## Schizosaccharomyces pombe rps602, Small ribosomal subunit protein eS6B

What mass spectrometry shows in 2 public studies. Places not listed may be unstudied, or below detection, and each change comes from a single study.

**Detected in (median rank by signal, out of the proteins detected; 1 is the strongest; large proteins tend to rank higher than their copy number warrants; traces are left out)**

cultured cells [rank 600 of 1200 (1 study)]

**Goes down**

phosphate-free medium for 4 h vs before starvation — Schizosaccharomyces pombe whole-cell lysates — 1.6x
phosphate-free medium for 8 h vs before starvation — Schizosaccharomyces pombe whole-cell lysates — 2.1x
phosphate-free medium for 12 h vs before starvation — Schizosaccharomyces pombe whole-cell lysates — 3.2x
phosphate-free medium for 24 h vs before starvation — Schizosaccharomyces pombe whole-cell lysates — 4.5x